Proteome of NIH3T3 cells expressing wild-type human Erk1: day 3 versus day 1 after plating

NIH3T3 mouse fibroblasts stably expressing wild-type human Erk1 were thawed from frozen stocks and plated. They were harvested after one or three days. Erk phosphorylation in these lines is briefly raised in the first day after thawing and then suppressed.

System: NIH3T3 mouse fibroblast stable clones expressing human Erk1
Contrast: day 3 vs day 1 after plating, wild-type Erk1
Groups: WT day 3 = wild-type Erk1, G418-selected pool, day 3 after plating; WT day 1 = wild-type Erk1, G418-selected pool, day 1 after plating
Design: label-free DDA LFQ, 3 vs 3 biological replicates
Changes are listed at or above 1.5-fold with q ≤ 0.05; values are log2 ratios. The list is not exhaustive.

Of 4804 proteins tested, 16 were higher and 54 lower in “WT day 3” than in “WT day 1”.

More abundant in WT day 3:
Pdcd4 (Programmed cell death protein 4): +3.9, 3/3 agree; Gas1 (Growth arrest-specific protein 1): +1.9, 3/3 agree; Ccn2 (CCN family member 2): +1.8, 3/3 agree; Thbs1 (Thrombospondin-1): +1.6, 3/3 agree; Lgr4 (Leucine-rich repeat-containing G-protein coupled receptor 4): +1.4, 3/3 agree; Tinagl1 (Tubulointerstitial nephritis antigen-like): +1.3, 3/3 agree; Jup (Junction plakoglobin): +1.2, 3/3 agree; Ephb3 (Ephrin type-B receptor 3): +1.1, 3/3 agree; Cdkn1b (Cyclin-dependent kinase inhibitor 1B): +0.9, 3/3 agree; Hmgcs1 (Hydroxymethylglutaryl-CoA synthase, cytoplasmic): +0.8, 3/3 agree; Cd248 (Endosialin): +0.7, 3/3 agree; Cyp51a1 (Lanosterol 14-alpha demethylase): +0.7, 3/3 agree; Hmgn5 (High mobility group nucleosome-binding domain-containing protein 5): +0.7, 3/3 agree; Irf2bp2 (Interferon regulatory factor 2-binding protein 2): +0.7, 3/3 agree; Eef2k (Eukaryotic elongation factor 2 kinase): +0.7, 3/3 agree; Dag1 (Dystroglycan 1): +0.6, 3/3 agree.

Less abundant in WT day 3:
Gtse1 (G2 and S phase-expressed protein 1): -3.3, 3/3 agree; Plk1 (Serine/threonine-protein kinase PLK1): -3.2, 3/3 agree; Aurka (Aurora kinase A): -3.0, 3/3 agree; Bag1 (BAG family molecular chaperone regulator 1): -2.5, 3/3 agree; Nusap1 (Nucleolar and spindle-associated protein 1): -2.5, 3/3 agree; Cdc20 (Cell division cycle protein 20 homolog): -2.4, 3/3 agree; Kif20a (Kinesin-like protein KIF20A): -2.3, 3/3 agree; Ube2c (Ubiquitin-conjugating enzyme E2 C): -2.1, 3/3 agree; Cdca8 (Borealin): -2.1, 3/3 agree; Crlf1 (Cytokine receptor-like factor 1): -2.0, 3/3 agree; Tagln (Transgelin): -2.0, 3/3 agree; Tk1 (Thymidine kinase, cytosolic): -1.9, 3/3 agree; Aurkb (Aurora kinase B): -1.9, 3/3 agree; Plin2 (Perilipin-2): -1.9, 3/3 agree; Birc5 (Baculoviral IAP repeat-containing protein 5): -1.9, 3/3 agree; Usf2 (Upstream stimulatory factor 2): -1.8, 2/2 agree; Ccnd1 (G1/S-specific cyclin-D1): -1.7, 3/3 agree; Incenp (Inner centromere protein): -1.6, 3/3 agree; Hmmr (Hyaluronan mediated motility receptor): -1.6, 3/3 agree; Rrm2 (Ribonucleoside-diphosphate reductase subunit M2): -1.6, 3/3 agree; St3gal1 (CMP-N-acetylneuraminate-beta-galactosamide-alpha-2,3-sialyltransferase 1): -1.6, 2/2 agree; Ccna2 (Cyclin-A2): -1.6, 3/3 agree; Slc4a7 (Sodium bicarbonate cotransporter 3): -1.6, 3/3 agree; Prc1 (Protein regulator of cytokinesis 1): -1.6, 3/3 agree; Espl1 (Separin): -1.5, 3/3 agree; Fam111a (Serine protease FAM111A): -1.5, 3/3 agree.
Anln (Anillin): -1.5, 3/3 agree; Kif22 (Kinesin-like protein KIF22): -1.4, 3/3 agree; Top2a (DNA topoisomerase 2-alpha): -1.4, 3/3 agree; Ckap2 (Cytoskeleton-associated protein 2): -1.3, 3/3 agree; Kif11 (Kinesin-like protein KIF11): -1.3, 3/3 agree; Kif20b (Kinesin-like protein KIF20B): -1.2, 2/2 agree; Uhrf1 (E3 ubiquitin-protein ligase UHRF1): -1.2, 3/3 agree; Tacc3 (Transforming acidic coiled-coil-containing protein 3): -1.2, 3/3 agree; Nid1 (Nidogen-1): -1.0, 3/3 agree; Angptl2 (Angiopoietin-related protein 2): -1.0, 3/3 agree; Kpna2 (Importin subunit alpha-1): -1.0, 3/3 agree; Marcksl1 (MARCKS-related protein): -1.0, 3/3 agree; Kdelr3 (ER lumen protein-retaining receptor 3): -0.8, 3/3 agree; Abracl (Costars family protein ABRACL): -0.8, 3/3 agree; Cpq (Carboxypeptidase Q): -0.8, 3/3 agree; Cdipt (CDP-diacylglycerol--inositol 3-phosphatidyltransferase): -0.8, 3/3 agree; Sec11a (Signal peptidase complex catalytic subunit SEC11A): -0.8, 3/3 agree; C1qbp (Complement component 1 Q subcomponent-binding protein, mitochondrial): -0.8, 3/3 agree; Fkbp11 (Peptidyl-prolyl cis-trans isomerase FKBP11): -0.7, 3/3 agree; Rps15a (Small ribosomal subunit protein uS8): -0.7, 3/3 agree; Kif2c (Kinesin-like protein KIF2C): -0.7, 3/3 agree; Cav1 (Caveolin-1): -0.7, 3/3 agree; Tubb5 (Tubulin beta-5 chain): -0.7, 3/3 agree; Txn2 (Thioredoxin, mitochondrial): -0.6, 3/3 agree; Tpt1 (Translationally-controlled tumor protein): -0.6, 3/3 agree; Nme2 (Nucleoside diphosphate kinase B): -0.6, 3/3 agree.
Aarsd1 (Alanyl-tRNA editing protein Aarsd1): -0.6, 3/3 agree; Ssr4 (Translocon-associated protein subunit delta): -0.6, 3/3 agree.

Mitotic and S-phase proteins fall sharply by day 3, including Plk1, Aurora A and B, Gtse1, Cdc20, cyclin A2 and Rrm2. The cell-cycle inhibitor p27 (Cdkn1b) and Pdcd4 rise. This fits slowing proliferation as cultures grow denser; sterol-synthesis enzymes (Hmgcs1, Cyp51a1) also increase.